== mutS DNA mismatch repair protein MutS in Staphylococcus aureus [Q2FYZ9] ==

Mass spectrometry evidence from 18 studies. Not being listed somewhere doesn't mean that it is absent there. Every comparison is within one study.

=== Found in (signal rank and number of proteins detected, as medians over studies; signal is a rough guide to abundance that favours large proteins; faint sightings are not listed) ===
• cultured cells; rank 670 of 1300 (18 studies, middle half 570 to 860)

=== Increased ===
• cefazolin (16 µg/mL) vs untreated, in Staphylococcus aureus USA300 JE2 cultures in BHI broth: 1.7x (n=3)
• growth on bovine serum vs growth on BHI, in Staphylococcus aureus JE2 (MRSA) cultures grown on agar: 1.5x (n=5)
• growth in milk vs growth on BHI, in Staphylococcus aureus JE2 (MRSA) cultures grown on agar: 1.8x (n=5)

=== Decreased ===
• stationary phase vs exponential phase, in Staphylococcus aureus NCTC8325 cultures in Mueller-Hinton broth: 2.8x (n=4)
• 16 h vs 3 h of growth, in cells of Staphylococcus aureus USA300 LAC grown in TSB: 1.5x (n=4)